Acrylic acid

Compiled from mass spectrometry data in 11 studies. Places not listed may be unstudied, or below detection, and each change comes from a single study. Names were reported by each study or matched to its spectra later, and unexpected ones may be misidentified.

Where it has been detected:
eggs (Aedes albopictus)	1 study
brain (Danio rerio)	1 study
eye (Danio rerio)	1 study
fin (Danio rerio)	1 study
heart (Danio rerio)	1 study
intestine (Danio rerio)	1 study
liver (Danio rerio)	1 study
muscle (Danio rerio)	1 study
blood serum (Danio rerio)	1 study
blood plasma (Homo sapiens)	1 study
saliva (Homo sapiens)	1 study
glioblastoma cells (Homo sapiens)	1 study
U2OS cells (Homo sapiens)	1 study
glioblastoma neurospheres (Mus musculus)	1 study
blood serum (Mus musculus)	1 study
T cells (Mus musculus)	1 study
urine (Rattus norvegicus)	1 study
cerebral cortex (Rattus norvegicus)	1 study

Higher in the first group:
E8I-Cre ATF4 transgene expression vs no-Cre control [CD3/CD28-activated OT-1 T cells from mouse splenocytes]: 1.6-fold (n=4)